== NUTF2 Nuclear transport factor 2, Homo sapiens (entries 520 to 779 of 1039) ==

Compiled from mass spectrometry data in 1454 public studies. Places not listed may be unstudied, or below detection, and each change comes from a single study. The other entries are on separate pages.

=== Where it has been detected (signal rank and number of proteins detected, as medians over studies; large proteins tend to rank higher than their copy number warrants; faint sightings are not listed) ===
- CD4+ T cells	no. 1200 of 5200 (4 studies, 690 to 5100)
- TEX cells	no. 1300 of 6800 (1 study)
- CuFi-5 cells	no. 980 of 3700 (1 study)
- skeletal muscle fibers	no. 750 of 2200 (7 studies, 460 to 1000)
- fibroblasts	no. 1200 of 5700 (6 studies, 740 to 1700)
- sperm	no. 800 of 2400 (8 studies, middle half 550 to 1100)
- SK-N-SH cells	no. 930 of 3300 (1 study)
- cultured breast cell line	no. 1300 of 6900 (1 study)
- colon	no. 1100 of 4400 (7 studies, 470 to 2100)
- saliva	no. 460 of 790 (5 studies, 290 to 660)
- Mono-Mac-6 cells	no. 1300 of 6000 (1 study)
- MCF10A cells	no. 1100 of 4500 (10 studies, middle half 680 to 1400)
- cancer-associated fibroblasts	no. 1300 of 6700 (2 studies, 470 to 2200)
- bile	no. 730 of 2000 (2 studies, 460 to 1000)
- podocytes	no. 810 of 2400 (1 study)
- adipocytes	no. 1000 of 3700 (2 studies, 600 to 1400)
- dentate gyrus	no. 1100 of 4900 (1 study)
- iPSC-derived endothelial cells	no. 1300 of 6700 (1 study)
- 786-O cells	no. 720 of 1900 (2 studies, 570 to 870)
- A549 cells (Homo sapiens with Severe acute respiratory syndrome coronavirus 2)	no. 1100 of 4100 (4 studies, 520 to 1400)
- Hs68 cells	no. 560 of 1200 (1 study)
- A549-hACE2 cells	no. 1400 of 6700 (1 study)
- Caco-2 cells	no. 1100 of 4500 (7 studies, 420 to 1500)
- cerebrospinal fluid	no. 530 of 1000 (12 studies, middle half 440 to 620)
- tumor pericytes	no. 1200 of 5600 (1 study)
- right atrial appendage	no. 1000 of 3900 (1 study)
- H292 cells	no. 690 of 1700 (1 study)
- endometrial stromal cells	no. 600 of 1300 (1 study)
- MM6 cells	no. 1300 of 5900 (1 study)
- macrophages	no. 1100 of 3900 (1 study)
- JSQ-3 cells	no. 970 of 3300 (1 study)
- gastric cancer cell lines	no. 1500 of 7500 (1 study)
- BT12 cells	no. 830 of 2400 (1 study)
- hematopoietic stem cells	no. 1000 of 3500 (1 study)
- Calu-3 cells	no. 1500 of 7400 (2 studies, 380 to 2600)
- CD8+ CAR-T cells	no. 1400 of 6400 (1 study)
- CD8+ T cells	no. 840 of 2400 (4 studies, 550 to 1100)
- epidermis	no. 740 of 1900 (3 studies, 550 to 910)
- glioblastoma stem cells	no. 1000 of 3400 (1 study)
- meibomian gland carcinoma cells	no. 1100 of 3800 (1 study)
- HepAD38 cells	no. 1100 of 4400 (1 study)
- AMO-1 cells	no. 1100 of 3900 (2 studies, 340 to 1800)
- peripheral blood AML blasts	no. 1300 of 5500 (1 study)
- DKFZ-BT66 cells	no. 1300 of 5700 (1 study)
- monocyte-derived macrophages	no. 1100 of 4300 (9 studies, middle half 890 to 1200)
- H4 neuroglioma cells	no. 1000 of 3500 (1 study)
- iPSC-derived astrocytes	no. 1400 of 6800 (4 studies, 260 to 3900)
- cerebellum	no. 1100 of 3700 (5 studies, 460 to 1400)
- SNU-387 cells	no. 1400 of 6300 (2 studies, 380 to 2400)
- prostate	no. 890 of 2500 (3 studies, 630 to 1300)
- A549-hACE2 cells (Homo sapiens with Severe acute respiratory syndrome coronavirus 2)	no. 1400 of 6700 (1 study)
- induced hepatocytes	no. 1400 of 5900 (1 study)
- Huh7 cells (Homo sapiens with SARS coronavirus)	no. 1400 of 6500 (1 study)
- lung alveoli	no. 730 of 1700 (1 study)
- glioblastoma tumor	no. 990 of 3100 (1 study)
- pancreatic neuroendocrine neoplasm	no. 1500 of 7000 (1 study)
- liver	no. 1200 of 4800 (18 studies, middle half 1100 to 1800)
- dental pulp stem cells	no. 1200 of 4400 (1 study)
- blood neutrophils	no. 1100 of 4000 (6 studies, 350 to 2300)
- skeletal muscle myotubes	no. 1000 of 3400 (2 studies, 660 to 1400)
- OVSAHO cells	no. 1300 of 5000 (1 study)
- IGROV1 cells	no. 1300 of 5200 (1 study)
- inner limiting membrane	no. 470 of 670 (1 study)
- HT-1080 cells	no. 1300 of 5000 (5 studies, 530 to 1700)
- NIH:OVCAR-3 cells	no. 1300 of 4900 (1 study)
- nasal mucosa	no. 540 of 860 (1 study)
- CD8+ T cell clones	no. 980 of 2800 (1 study)
- SK-MEL-28 cells	no. 1900 of 11000 (1 study)
- LS174T cells	no. 1300 of 4700 (2 studies, 840 to 1700)
- BT-549 cells	no. 1400 of 5900 (4 studies, 440 to 2500)
- HMC3 cells	no. 1600 of 8100 (2 studies, 1500 to 1800)
- iPSC-derived neural stem cells (Homo sapiens with Dengue virus)	no. 710 of 1500 (1 study)
- HCA2 fibroblasts	no. 820 of 2000 (1 study)
- glioma stem cells	no. 1700 of 8500 (2 studies, 780 to 2600)
- acute myeloid leukemia cells	no. 1200 of 4300 (1 study)
- heart	no. 1100 of 3500 (4 studies, 620 to 2600)
- pericytes (Homo sapiens with Severe acute respiratory syndrome coronavirus 2)	no. 1500 of 6500 (1 study)
- kidney tubular epithelial cells	no. 1800 of 9200 (1 study)
- cultured cancer cells	no. 1700 of 8300 (1 study)
- THP-1 macrophages (Homo sapiens with Vaccinia virus)	no. 1600 of 7200 (1 study)
- MAST109 cells	no. 1700 of 8700 (1 study)
- 1321N1 cells	no. 1900 of 11000 (1 study)
- gingival crevicular fluid	no. 560 of 880 (1 study)
- cartilage chondrocytes	no. 1000 of 3100 (1 study)
- Huh1 cells	no. 1400 of 5900 (2 studies, 440 to 2400)
- MD55A3 cells	no. 1600 of 7700 (1 study)
- U937 cells	no. 1400 of 5400 (6 studies, 550 to 2600)
- T cells	no. 1000 of 3000 (5 studies, 280 to 1300)
- carotid artery	no. 880 of 2200 (1 study)
- epiretinal membrane	no. 640 of 1200 (1 study)
- myocardium	no. 1000 of 2800 (1 study)
- KMS-34 cells	no. 1300 of 4700 (1 study)
- OCI cells	no. 1000 of 2900 (1 study)
- iPSC-derived neural stem cells	no. 740 of 1500 (1 study)
- valve interstitial cells	no. 1700 of 7600 (1 study)
- LPS141 cells	no. 1600 of 6600 (1 study)
- HFFF-TERT fibroblasts	no. 1600 of 6900 (2 studies, 820 to 2400)
- drain fluid	no. 750 of 1500 (1 study)
- aortic smooth muscle cells	no. 1400 of 5300 (1 study)
- Caco-2 cells (Homo sapiens with Severe acute respiratory syndrome coronavirus 2)	no. 1400 of 5100 (4 studies, 1100 to 2200)
- SF188 cells	no. 1000 of 2800 (1 study)
- iPSC-derived microglia	no. 1400 of 4800 (4 studies, 520 to 3800)
- pancreatic tumor epithelium	no. 1100 of 3200 (1 study)
- pericytes (Homo sapiens with Human immunodeficiency virus 1 with Severe acute respiratory syndrome coronavirus 2)	no. 1600 of 6500 (1 study)
- intestine	no. 960 of 2400 (2 studies, 640 to 1300)
- right atrium	no. 1400 of 5200 (2 studies, 980 to 1900)
- HFFF-TERT fibroblasts (Homo sapiens with Vaccinia virus)	no. 1700 of 6900 (2 studies, 880 to 2400)
- monocyte-derived dendritic cells	no. 910 of 2100 (1 study)
- iPSC-derived neural stem cells (Homo sapiens with Zika virus)	no. 770 of 1500 (1 study)
- NALM-6 cells	no. 1800 of 8100 (1 study)
- WPMY-1 cells	no. 1100 of 3100 (1 study)
- fibroblastic foci	no. 890 of 2000 (2 studies, 780 to 1000)
- cerebellar cortex	no. 770 of 1500 (1 study)
- ovarian carcinoma	no. 1300 of 4400 (1 study)
- Mast97 cells	no. 1900 of 8700 (1 study)
- small airway	no. 1000 of 2600 (1 study)
- brain	no. 1500 of 5700 (2 studies, 1000 to 2000)
- A549 cells (Homo sapiens with Simian adenovirus Y25 with Severe acute respiratory syndrome coronavirus 2)	no. 1600 of 6400 (1 study)
- sputum	no. 880 of 1800 (3 studies, 650 to 1300)
- 3D intestinal model	no. 680 of 1100 (1 study)
- SNU-423 cells	no. 1700 of 6600 (1 study)
- KYSE-270 cells	no. 1900 of 8300 (1 study)
- upper respiratory tract swabs (Homo sapiens with Severe acute respiratory syndrome coronavirus 2)	no. 720 of 1200 (1 study)
- 3D intestinal model (Homo sapiens with Entamoeba histolytica)	no. 730 of 1200 (1 study)
- stem cell-derived cardiomyocyte aggregates	no. 1300 of 4000 (1 study)
- LNCaP-abl cells	no. 910 of 1900 (1 study)
- bronchoalveolar lavage fluid	no. 940 of 2000 (3 studies, 540 to 2600)
- AC16 cells (Homo sapiens with Severe acute respiratory syndrome coronavirus 2)	no. 1400 of 4400 (1 study)
- RC-K8 cells	no. 1900 of 7800 (1 study)
- KCNR cells	no. 2000 of 8700 (1 study)
- premotor cortex	no. 1300 of 3700 (1 study)
- placental villi (Homo sapiens with Zika virus)	no. 1200 of 3200 (1 study)
- colon goblet cells	no. 1800 of 6800 (1 study)
- honeycomb cyst airway	no. 1300 of 3500 (1 study)
- 293T cells (Homo sapiens with Severe acute respiratory syndrome coronavirus 2)	no. 1900 of 7600 (1 study)
- iPSC-derived neuronal cells	no. 1900 of 7600 (1 study)
- iPSC-derived neural cells	no. 2000 of 8300 (1 study)
- thoracic aorta	no. 1800 of 6800 (1 study)
- Huh7 cells (Homo sapiens with Severe acute respiratory syndrome coronavirus 2)	no. 1700 of 5900 (2 studies, 1100 to 2300)
- cortical organoids	no. 1500 of 4800 (5 studies, 270 to 1700)
- U1 cells (Homo sapiens with Human immunodeficiency virus 1)	no. 1800 of 6400 (1 study)
- LNCaP AI cells	no. 1800 of 6700 (1 study)
- iPS cells	no. 1300 of 3400 (5 studies, 770 to 1600)
- hepatic stellate cells	no. 1800 of 6400 (1 study)
- C-33 A cells	no. 830 of 1400 (1 study)
- UM-UC-3 cells	no. 1400 of 4100 (2 studies, 800 to 2100)
- iPSC-derived astrocytes (Homo sapiens with JC polyomavirus)	no. 2000 of 7600 (1 study)
- occipital artery	no. 1500 of 4200 (1 study)
- mature scar	no. 850 of 1400 (1 study)
- kidney	no. 1300 of 3100 (6 studies, 670 to 2500)
- hepatocytes	no. 1400 of 3500 (7 studies, 750 to 3200)
- outer annulus fibrosus	no. 900 of 1500 (1 study)
- prostate cancer cells	no. 2100 of 8400 (2 studies, 1100 to 3100)
- kidney tubules	no. 1600 of 5000 (1 study)
- JHOC-5 cells	no. 1900 of 6900 (2 studies, 1300 to 2500)
- trophectoderm stem cells	no. 1300 of 3000 (1 study)
- WM-266-4 cells	no. 1100 of 2500 (1 study)
- olfactory bulb	no. 1300 of 3000 (2 studies, 950 to 1600)
- A673 cells	no. 1800 of 5900 (2 studies, 1000 to 2600)
- lymphoblastoid cells	no. 1400 of 3600 (2 studies, 870 to 2000)
- pancreatic tumor stroma	no. 1000 of 1900 (1 study)
- monocytes (Homo sapiens with Zika virus)	no. 1300 of 2800 (1 study)
- placental villi	no. 1300 of 3200 (1 study)
- glomerulus	no. 1300 of 2900 (2 studies, 1100 to 1400)
- C-28/I2 cells	no. 1500 of 3800 (1 study)
- BPH1 cells	no. 950 of 1600 (1 study)
- NB1 cells	no. 2200 of 8300 (2 studies, 390 to 4000)
- MDA-MB-231-LM2 cells	no. 1800 of 5600 (1 study)
- MKN cells	no. 1100 of 2200 (1 study)
- Hep3B2.1-7 cells	no. 1900 of 6600 (1 study)
- colon organoids	no. 1400 of 3300 (3 studies, 140 to 1700)
- pheochromocytoma cells	no. 1400 of 3600 (1 study)
- hepatocyte spheroids	no. 1400 of 3200 (3 studies, 730 to 1600)
- exocrine pancreas parenchyma	no. 1800 of 5900 (1 study)
- SNU-C5 cells (Homo sapiens with Escherichia coli)	no. 2300 of 9100 (1 study)
- liver sinusoidal endothelial cells	no. 2000 of 6800 (1 study)
- low-density neutrophils	no. 1400 of 3200 (1 study)
- gingiva	no. 920 of 1400 (1 study)
- ileum	no. 1500 of 3500 (1 study)
- myotubes	no. 1200 of 2500 (3 studies, 690 to 1500)
- neutrophils	no. 1400 of 3100 (4 studies, 430 to 1900)
- ascending colon	no. 1200 of 2300 (1 study)
- transplanted colon organoids	no. 1700 of 4700 (1 study)
- skin mast cells	no. 1300 of 2900 (1 study)
- left atrial appendage	no. 1200 of 2200 (1 study)
- NUGC cells	no. 1200 of 2200 (1 study)
- esophageal epithelium	no. 1300 of 2500 (1 study)
- endothelial cells	no. 1700 of 4300 (1 study)
- pericytes	no. 2000 of 6500 (1 study)
- cardiac fibroblasts	no. 1400 of 3200 (2 studies, 1300 to 1500)
- esophagus	no. 1700 of 4600 (4 studies, 620 to 2300)
- dermal microvascular endothelial cells	no. 2100 of 6500 (1 study)
- MUTZ-3 cells	no. 1700 of 4200 (1 study)
- SNU-C5 cells	no. 2300 of 8000 (1 study)
- UPMD2 cells	no. 1500 of 3200 (1 study)
- MCF7-TR cells	no. 1500 of 3100 (1 study)
- MDA-MB-468 cells	no. 2000 of 5600 (5 studies, 480 to 2800)
- adipose tissue mast cells	no. 1400 of 3000 (1 study)
- OE19 cells	no. 1500 of 3200 (1 study)
- PSN1 cells	no. 2500 of 8900 (1 study)
- CHLA-266 cells	no. 1400 of 2700 (1 study)
- luminal progenitor cells	no. 2000 of 5800 (1 study)
- cancer cell lines	no. 2200 of 6900 (2 studies, 1700 to 2800)
- pancreatic stroma	no. 1900 of 5300 (1 study)
- SU.86.86 cells	no. 2400 of 7900 (1 study)
- temporal cortex	no. 2000 of 5300 (1 study)
- kidney tubulointerstitium	no. 2200 of 6800 (1 study)
- 92-1 cells	no. 1500 of 2900 (1 study)
- monocytes	no. 1400 of 2900 (4 studies, 730 to 1600)
- ES-2 cells	no. 1900 of 4800 (1 study)
- MCF7 and T47D cells	no. 2300 of 7400 (1 study)
- oral squamous cell carcinoma	no. 1800 of 4600 (1 study)
- astrocytes (Homo sapiens with Severe acute respiratory syndrome coronavirus 2)	no. 2100 of 5600 (1 study)
- glioblastoma primary cells	no. 1500 of 3200 (1 study)
- SiHa cells (Homo sapiens with Human papillomavirus type 16)	no. 1700 of 3900 (1 study)
- 1BR3-hTERT cells	no. 2400 of 7400 (1 study)
- HFE cells	no. 1100 of 1700 (1 study)
- SCC61 cells	no. 1600 of 3300 (1 study)
- HSC-6 cells	no. 1600 of 3200 (1 study)
- A549 cells (Homo sapiens with Human adenovirus C serotype 5)	no. 2100 of 5600 (1 study)
- T2 cells	no. 1900 of 4700 (1 study)
- blood platelets	no. 1400 of 2600 (4 studies, 680 to 1700)
- DAOY cells	no. 2200 of 5900 (2 studies, 610 to 3800)
- UMRC-2 cells	no. 1400 of 2400 (1 study)
- diffuse intrinsic pontine glioma cells	no. 1400 of 2600 (1 study)
- soleus muscle	no. 1900 of 4700 (2 studies, 1200 to 2600)
- temporal artery	no. 1800 of 4200 (1 study)
- NCI-H929 cells	no. 2600 of 8500 (1 study)
- epithelium overlying fibroblastic foci	no. 1400 of 2500 (1 study)
- differentiated neurons	no. 1600 of 3200 (1 study)
- LX-2 cells	no. 2500 of 7300 (2 studies, 560 to 4400)
- kidney cortex	no. 2000 of 4600 (2 studies, 1300 to 2700)
- GSC456 glioblastoma stem cells	no. 2500 of 7000 (1 study)
- NCH82 cells	no. 1500 of 2600 (1 study)
- intracellular in epithelial cells (Pseudomonas aeruginosa with Homo sapiens)	no. 1900 of 4200 (1 study)
- PC-3 and PC-3M cells	no. 1500 of 2600 (1 study)
- neuroepithelial stem cells	no. 1700 of 3200 (1 study)
- CD4+ CAR-T cells	no. 2200 of 5100 (1 study)
- Tig120 fibroblasts	no. 1800 of 3500 (1 study)
- ventricular zone	no. 1500 of 2600 (1 study)
- urothelial tumor cells	no. 1900 of 3700 (1 study)
- midbrain organoids	no. 1500 of 2500 (1 study)
- patient-derived tumoroids	no. 2500 of 6600 (1 study)
- internal thoracic artery endothelial cells	no. 1700 of 3000 (1 study)
- Hs 578T cells	no. 2300 of 5600 (2 studies, 1700 to 3000)
- cortical plate	no. 1600 of 2600 (1 study)
- LN-229 cells	no. 1700 of 2900 (1 study)
- HSMM-C3 cells	no. 2000 of 4100 (1 study)
- Ewing sarcoma xenograft tumors (Homo sapiens with Mus musculus)	no. 2400 of 5600 (1 study)
- iris	no. 1700 of 2800 (1 study)
- liver spheroids	no. 2500 of 5900 (1 study)
- ERα-CALUX cells	no. 2200 of 4700 (1 study)
- mitral valve	no. 1800 of 3000 (1 study)
- astrocytes (Homo sapiens with Human immunodeficiency virus 1 with Severe acute respiratory syndrome coronavirus 2)	no. 2400 of 5600 (1 study)
- testis	no. 2500 of 5700 (1 study)
- stem cell-derived cerebral organoids	no. 2500 of 5600 (1 study)
- urothelial tumoroids	no. 2100 of 3800 (1 study)
- dermal lymphatic endothelial cells	no. 2300 of 4600 (1 study)
- HEK293A cells	no. 2200 of 4400 (1 study)
- HaCaT cells (Homo sapiens with Human alphaherpesvirus 1)	no. 2600 of 5800 (1 study)